Title: Macaca fascicularis PAFAH1B1, Platelet-activating factor acetylhydrolase IB subunit alpha

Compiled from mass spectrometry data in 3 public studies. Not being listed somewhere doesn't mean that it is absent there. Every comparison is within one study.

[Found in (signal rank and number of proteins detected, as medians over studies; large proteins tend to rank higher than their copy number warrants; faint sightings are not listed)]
• cerebral cortex [no. 360 of 5300 (1 study)]
• spinal cord [no. 390 of 5200 (1 study)]
• liver [no. 2700 of 4300 (1 study)]

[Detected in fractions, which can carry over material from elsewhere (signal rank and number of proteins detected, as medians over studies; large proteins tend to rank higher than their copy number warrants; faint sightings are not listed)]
• cerebral cortex, synaptosomes [no. 870 of 7900 (1 study)]